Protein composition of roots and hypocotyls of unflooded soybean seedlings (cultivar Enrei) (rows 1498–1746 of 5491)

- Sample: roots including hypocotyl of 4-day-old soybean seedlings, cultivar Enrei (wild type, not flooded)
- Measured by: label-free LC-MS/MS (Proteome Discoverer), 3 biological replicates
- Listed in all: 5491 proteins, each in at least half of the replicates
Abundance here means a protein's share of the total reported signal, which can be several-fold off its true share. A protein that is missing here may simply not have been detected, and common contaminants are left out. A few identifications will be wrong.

- GLYMA_19G072100 – Proteasome subunit alpha type; 83 ppm
- LOC100790402 – ATP synthase subunit gamma, mitochondrial; 83 ppm
- LOC100819271 – TBCC domain-containing protein 1; 83 ppm
- LOC100777154 – ADP,ATP carrier protein; 83 ppm
- LOC100527911 – 40S ribosomal protein S16; 83 ppm
- LOC100790839 – (3R)-hydroxymyristoyl-[acyl-carrier-protein] dehydratase; 82 ppm
- GSA1 – Glutamate-1-semialdehyde 2,1-aminomutase, chloroplastic; 82 ppm
- LOC100802384 – Importin N-terminal domain-containing protein; 82 ppm
- LOC100812491 – PKS_ER domain-containing protein; 82 ppm
- LOC100779929 – RRM domain-containing protein; 82 ppm
- LOC100784610 – ANK_REP_REGION domain-containing protein; 82 ppm
- LOC100819978 – Pectin acetylesterase; 82 ppm
- LOC100819189 – alpha-1,2-Mannosidase; 82 ppm
- LOC100811870 – Ubiquitin-like domain-containing protein; 82 ppm
- LOC100813197 – Cyclic nucleotide-binding domain-containing protein; 82 ppm
- GLYMA_05G114900 – Elongation factor 1-alpha; 82 ppm
- LOC100798407 – Pyruvate dehydrogenase E1 component subunit beta; 82 ppm
- GLYMA_17G254900 – Cysteine proteinase; 82 ppm
- LOC100802888 – Uncharacterized protein; 82 ppm
- LOC100776597 – ATP-dependent 6-phosphofructokinase; 82 ppm
- LOC100817537 – Subtilisin-like protease; 81 ppm
- LOC100790622 – Fe2OG dioxygenase domain-containing protein; 81 ppm
- LOC100815506 – Nop domain-containing protein; 81 ppm
- LOC100301882 – Thaumatin-like protein; 81 ppm
- ugt1 – Glucosyltransferase; 81 ppm
- LOC100806458 – Non-reducing end alpha-L-arabinofuranosidase; 81 ppm
- CYP72A67 – Cytochrome P450 monooxygenase; 81 ppm
- LOC100812604 – indole-3-acetaldehyde oxidase; 81 ppm
- LOC100776780 – Glycylpeptide N-tetradecanoyltransferase; 81 ppm
- LOC100500096 – Glutaredoxin-dependent peroxiredoxin; 81 ppm
- LOC100784442 – Polyadenylate-binding protein; 81 ppm
- LOC100797842 – Cysteine proteinase inhibitor; 80 ppm
- C6SZZ1 – Translocon-associated protein subunit beta; 80 ppm
- LOC100784626 – CULLIN_2 domain-containing protein; 80 ppm
- LOC100791491 – Uncharacterized protein; 80 ppm
- CYP9 – Peptidylprolyl isomerase; 80 ppm
- LOC100819481 – 4-hydroxy-3-methylbut-2-en-1-yl diphosphate synthase (ferredoxin), chloroplastic; 80 ppm
- LOC100779122 – Xyloglucan endotransglucosylase/hydrolase; 80 ppm
- LOC100791298 – Glutamyl-tRNA synthetase; 80 ppm
- GLYMA_09G154000 – DUF89 domain-containing protein; 80 ppm
- GLYMA_14G201700 – Peroxidase; 80 ppm
- SOYAP1 – Aspartic proteinase; 80 ppm
- LOC100799910 – PUA domain-containing protein; 79 ppm
- LOC100797501 – Acetylornithine transaminase; 79 ppm
- LOC100783609 – Fn3_like domain-containing protein; 79 ppm
- GLYMA_02G064700 – Chlorophyll a-b binding protein, chloroplastic; 79 ppm
- LOC100802630 – HECT-type E3 ubiquitin transferase; 79 ppm
- GLYMA_16G008600 – Flavonoid 3'-monooxygenase; 79 ppm
- C6TNH2 – EF-hand domain-containing protein; 79 ppm
- LOC100798975 – Aldose 1-epimerase; 79 ppm
- GLYMA_05G171400 – CPSF_A domain-containing protein; 79 ppm
- GLYMA_15G234300 – Peptidase A1 domain-containing protein; 79 ppm
- LOC100807970 – Glucose-6-phosphate 1-epimerase; 79 ppm
- LOC100813299 – MHD1 domain-containing protein; 79 ppm
- LOC100787307 – alcohol dehydrogenase; 78 ppm
- LOC100788717 – Sucrose synthase; 78 ppm
- LOC100811995 – Uncharacterized protein; 78 ppm
- LOC100789133 – NADH dehydrogenase [ubiquinone] 1 alpha subcomplex subunit 13; 78 ppm
- LOC100805441 – SH3 domain-containing protein; 78 ppm
- LOC100814603 – Geranylgeranyl reductase; 78 ppm
- LOC100780325 – 3-hydroxyacyl-CoA dehydrogenase; 78 ppm
- LOC100780375 – Uncharacterized protein; 78 ppm
- LOC100780156 – Ig-like domain-containing protein; 78 ppm
- LOC100794736 – Splicing factor 3A subunit 1; 78 ppm
- LOC100778071 – GFO_IDH_MocA domain-containing protein; 77 ppm
- LOC100784882 – UDP-arabinopyranose mutase; 77 ppm
- LOC100805865 – ENTH domain-containing protein; 77 ppm
- LOC100798588 – ABC transporter domain-containing protein; 77 ppm
- LOC100803348 – Mitochondrial glycoprotein; 77 ppm
- LOC100812918 – 2-isopropylmalate synthase; 77 ppm
- LOC100812790 – Fumarylacetoacetase; 77 ppm
- LOC100808412 – Carboxypeptidase; 77 ppm
- RPS6 – 40S ribosomal protein S6; 77 ppm
- GLYMA_09G134500 – C2 domain-containing protein; 77 ppm
- GLYMA_11G047400 – Uncharacterized protein; 77 ppm
- C6TGW7 – Inositol-1-monophosphatase; 77 ppm
- LOC100793920 – Vesicle tethering protein Uso1/P115-like head domain-containing protein; 77 ppm
- LOC100815862 – 5'-nucleotidase; 77 ppm
- C6TLI8 – Ribosomal_L6e_N domain-containing protein; 77 ppm
- C6TJ77 – CRAL-TRIO domain-containing protein; 76 ppm
- LOC100806361 – Uncharacterized protein; 76 ppm
- LOC100790882 – Indole-3-glycerol-phosphate synthase; 76 ppm
- LOC100780465 – NmrA domain-containing protein; 76 ppm
- LOC100792637 – RRM domain-containing protein; 76 ppm
- GLYMA_09G240800 – Thioredoxin domain-containing protein; 76 ppm
- LOC100527770 – Stress-response A/B barrel domain-containing protein; 76 ppm
- LOC100781483 – Cyclase; 76 ppm
- LOC100798307 – Uncharacterized protein; 75 ppm
- LOC100816132 – Ubiquitin-like modifier-activating enzyme 5; 75 ppm
- LOC100808820 – Bet_v_1 domain-containing protein; 75 ppm
- C6T2C1 – ML domain-containing protein; 75 ppm
- LOC100811288 – Pyridoxal kinase; 75 ppm
- LOC100809120 – 3-deoxy-8-phosphooctulonate synthase; 75 ppm
- psaD – Photosystem I subunit PsaD; 75 ppm
- C6TNC4 – Aminomethyltransferase; 75 ppm
- LOC100783122 – UBC core domain-containing protein; 75 ppm
- LOC100807796 – Aminotran_1_2 domain-containing protein; 75 ppm
- LOC100818572 – Formylglycinamide ribonucleotide amidotransferase; 74 ppm
- LOC100814183 – AA_kinase domain-containing protein; 74 ppm
- GLYMA_20G176100 – Isoliquiritigenin 2'-O-methyltransferase; 74 ppm
- LOC100779355 – Phosphoserine aminotransferase; 74 ppm
- LOC100780801 – NTP_transferase domain-containing protein; 74 ppm
- LOC100784639 – Guanosine nucleotide diphosphate dissociation inhibitor; 74 ppm
- LOC100788470 – Glutamine amidotransferase type-1 domain-containing protein; 74 ppm
- LOC100780873 – Glutamine synthetase; 74 ppm
- DHPS1 – 4-hydroxy-tetrahydrodipicolinate synthase; 74 ppm
- LOC100799926 – Dihydrolipoamide acetyltransferase component of pyruvate dehydrogenase complex; 74 ppm
- LOC100800911 – Caffeoyl-CoA O-methyltransferase; 73 ppm
- LOC100778178 – OBG-type G domain-containing protein; 73 ppm
- LOC100809163 – Riboflavin synthase; 73 ppm
- GS – Chloroplast glutamine synthetase; 73 ppm
- LOC100782712 – WD_REPEATS_REGION domain-containing protein; 73 ppm
- LOC100815100 – TPR_REGION domain-containing protein; 73 ppm
- GLYMA_05G046700 – Citrulline--aspartate ligase; 73 ppm
- GLYMA_09G070700 – Methylthioribose-1-phosphate isomerase; 73 ppm
- LOC100781275 – MI domain-containing protein; 73 ppm
- LOC100795032 – RNA helicase; 73 ppm
- LOC100800904 – ATP citrate synthase; 72 ppm
- GLYMA_14G081700 – Succinate dehydrogenase subunit 5, mitochondrial; 72 ppm
- C6TK02 – Sucrose-phosphate phosphatase; 72 ppm
- LOC100798328 – Branched-chain-amino-acid aminotransferase; 72 ppm
- LOC100782567 – Malate dehydrogenase; 72 ppm
- 4CL1 – 4-coumarate:coenzyme A ligase; 72 ppm
- SGF14O – 14_3_3 domain-containing protein; 72 ppm
- AOC4 – Allene-oxide cyclase; 72 ppm
- LOC100791934 – Calcium-transporting ATPase; 72 ppm
- LOC100817506 – RNA helicase; 72 ppm
- C6TD06 – Photosystem II 22 kDa protein, chloroplastic; 72 ppm
- LOC100783691 – Anthranilate synthase; 72 ppm
- LOC100778827 – GOLD domain-containing protein; 71 ppm
- LOC100781128 – Peptidylprolyl isomerase; 71 ppm
- LOC100815385 – V-SNARE domain-containing protein; 71 ppm
- LOC100813160 – 3-hydroxyisobutyryl-CoA hydrolase; 71 ppm
- LOC100803802 – WEB family protein; 71 ppm
- LOC100791559 – PKS_ER domain-containing protein; 71 ppm
- C6TEE9 – Protein CDI; 71 ppm
- GLYMA_20G147600 – Seed maturation protein PM25; 71 ppm
- C6T041 – Ribulose-phosphate 3-epimerase; 71 ppm
- GLYMA_04G240800 – Alcohol dehydrogenase 1; 71 ppm
- GLYMA_04G093400 – GRAM domain-containing protein; 71 ppm
- GLYMA_03G147900 – Dirigent protein; 70 ppm
- LOC100820195 – Endoglucanase; 70 ppm
- LOC100306654 – Glycine cleavage system H protein; 70 ppm
- LOC100788978 – Poly [ADP-ribose] polymerase; 70 ppm
- GMP1 – GDP-D-mannose pyrophosphorylase; 70 ppm
- LOC100793964 – Electron transfer flavoprotein subunit alpha; 70 ppm
- LOC100780006 – Protein ROOT HAIR DEFECTIVE 3 homolog; 70 ppm
- LOC100800714 – BEACH-type PH domain-containing protein; 70 ppm
- LOC100775182 – PKS_ER domain-containing protein; 70 ppm
- LOC100781189 – Uncharacterized protein; 69 ppm
- LOC100814374 – Protein disulfide isomerase family protein; 69 ppm
- LOC100500491 – AB hydrolase-1 domain-containing protein; 69 ppm
- LOC100795551 – SSD domain-containing protein; 69 ppm
- UGT708D1 – UDP-glycosyltransferase 708D1; 69 ppm
- LOC100798150 – Alpha-mannosidase; 69 ppm
- C6SYK2 – Uncharacterized protein; 69 ppm
- LOC100789781 – Cytochrome c domain-containing protein; 69 ppm
- CHI2-A – Chalcone-flavonone isomerase family protein; 69 ppm
- GLYMA_09G114000 – Outer envelope pore protein 24, chloroplastic; 69 ppm
- C6TDP2 – Longin domain-containing protein; 69 ppm
- LOC100775219 – Beta-glucosidase; 69 ppm
- LOC100800203 – Water stress and hypersensitive response domain-containing protein; 69 ppm
- GLYMA_17G243600 – Succinate dehydrogenase subunit 5, mitochondrial; 68 ppm
- LOC100808739 – EF-hand domain-containing protein; 68 ppm
- LOC100780764 – Epimerase domain-containing protein; 68 ppm
- LOC100500530 – Mitochondrial import inner membrane translocase subunit; 68 ppm
- C6SYP7 – Dirigent protein; 68 ppm
- LOC100802267 – Oxidored_q6 domain-containing protein; 68 ppm
- GLYMA_11G043900 – Malate dehydrogenase; 68 ppm
- GLYMA_02G202100 – Phthiocerol/phthiodiolone dimycocerosyl transferase C-terminal domain-containing protein; 68 ppm
- LOC100499808 – Uncharacterized protein; 68 ppm
- LOC100815884 – Protein RETICULATA-RELATED 3, chloroplastic; 68 ppm
- LOC100800535 – Transmembrane 9 superfamily member; 68 ppm
- LOC100807404 – t-SNARE coiled-coil homology domain-containing protein; 67 ppm
- C6SV79 – Complex III subunit 9; 67 ppm
- LOC100779945 – Protein GPR107; 67 ppm
- LOC100802847 – Glyoxylate/succinic semialdehyde reductase 1; 67 ppm
- LOC100788825 – Cytochrome b5 heme-binding domain-containing protein; 67 ppm
- LOC100499634 – Serine hydroxymethyltransferase; 67 ppm
- C6TDL9 – Glutathione transferase; 67 ppm
- LOC100796995 – Phosphotransferase; 67 ppm
- LOC100799569 – Uncharacterized protein; 67 ppm
- GLYMA_08G050100 – T-complex protein 1 subunit delta; 67 ppm
- LOC100787900 – G3BP-like protein; 67 ppm
- LOC100804414 – Transmembrane 9 superfamily member; 67 ppm
- C6TH12 – Tubulin beta chain; 67 ppm
- LOC100777567 – WD_REPEATS_REGION domain-containing protein; 67 ppm
- GLYMA_11G030100 – EF-hand domain-containing protein; 67 ppm
- GLYMA_18G238400 – AB hydrolase-1 domain-containing protein; 67 ppm
- GSTU59 – Glutathione S-transferase GST 11; 67 ppm
- GLYMA_06G005600 – PNP_UDP_1 domain-containing protein; 66 ppm
- LOC121172616 – UDP-arabinopyranose mutase 5; 66 ppm
- LOC100781710 – Phosphoenolpyruvate carboxykinase (ATP); 66 ppm
- C6TI60 – J domain-containing protein; 66 ppm
- LOC100782747 – Pyruvate decarboxylase; 66 ppm
- LOC100784293 – Aminotran_1_2 domain-containing protein; 66 ppm
- C6T9B4 – Dihydroorotase; 66 ppm
- LOC100499799 – mRNA cap-binding protein; 66 ppm
- C6TGF3 – PCI domain-containing protein; 66 ppm
- LOC100777802 – Myosin-17-like; 66 ppm
- LOC100796561 – Glycine cleavage system H protein; 66 ppm
- LOC100780246 – NmrA domain-containing protein; 66 ppm
- LOC100804524 – non-specific serine/threonine protein kinase; 66 ppm
- LOC100813799 – CS domain-containing protein; 66 ppm
- GLYMA_18G024700 – Multiple inositol polyphosphate phosphatase 1; 65 ppm
- LOC100816213 – Serine hydroxymethyltransferase; 65 ppm
- LOC100788069 – Methyltransferase; 65 ppm
- LOC100800241 – COP9 signalosome complex subunit 3; 65 ppm
- C6TML0 – Protein MEMO1; 65 ppm
- LOC100780597 – Transket_pyr domain-containing protein; 65 ppm
- LOC100817491 – Uncharacterized protein; 65 ppm
- LOC100816859 – non-specific serine/threonine protein kinase; 65 ppm
- UGT78K1 – Glycosyltransferase; 65 ppm
- LOC100788585 – Threonine synthase; 65 ppm
- LOC100786059 – TPR_REGION domain-containing protein; 65 ppm
- LOC100808324 – Phosphotransferase; 65 ppm
- GLYMA_03G121100 – Amylomaltase; 64 ppm
- LOC100777077 – Sec8_exocyst domain-containing protein; 64 ppm
- LOC100779306 – Oxalate--CoA ligase; 64 ppm
- LOC100813682 – PKS_ER domain-containing protein; 64 ppm
- C6SZN7 – Thioredoxin domain-containing protein; 64 ppm
- C6TGK4 – PKS_ER domain-containing protein; 64 ppm
- LOC100792647 – PEP_hydrolase domain-containing protein; 64 ppm
- MLO – MLO-like protein; 64 ppm
- LOC100779628 – AMP-dependent synthetase/ligase domain-containing protein; 64 ppm
- LOC100527275 – Ribosomal protein L19; 64 ppm
- LOC100779587 – Reticulon-like protein; 64 ppm
- GLYMA_11G034000 – Tonoplast intrinsic protein; 64 ppm
- LOC100803742 – PAP_fibrillin domain-containing protein; 64 ppm
- LOC100809690 – Glycoside hydrolase family 31 N-terminal domain-containing protein; 64 ppm
- LOC100801690 – PRA1 family protein; 64 ppm
- GLYMA_08G197100 – M20_dimer domain-containing protein; 64 ppm
- LOC100804685 – J domain-containing protein; 64 ppm
- LOC100809896 – EF-hand domain-containing protein; 63 ppm
- GLYMA_20G189500 – Dihydrolipoamide acetyltransferase component of pyruvate dehydrogenase complex; 63 ppm
- LOC100803493 – Apoptosis inhibitor 5; 63 ppm
- GLYMA_08G180000 – Chlorophyll a-b binding protein, chloroplastic; 63 ppm
- LOC100810915 – DUF1682 family protein; 63 ppm
- LOC100814262 – Cellulose synthase; 63 ppm
- LOC732612 – TPT domain-containing protein; 63 ppm
- LOC100793462 – Glucose-6-phosphate 1-dehydrogenase; 63 ppm
- LOC100787076 – ENTH domain-containing protein; 63 ppm
- C6TEX4 – Mitochondrial outer membrane protein porin 6; 63 ppm
- GLYMA_03G060300 – Chlorophyll a-b binding protein, chloroplastic; 62 ppm
- LOC548033 – Beta-ketoacyl-[acyl-carrier-protein] synthase III; 62 ppm
- LOC100777472 – Uncharacterized protein; 62 ppm
- LOC100778495 – Xylulose kinase; 62 ppm
- C6SX35 – 4Fe-4S ferredoxin-type domain-containing protein; 62 ppm
- LOC100776765 – DUF642 domain-containing protein; 62 ppm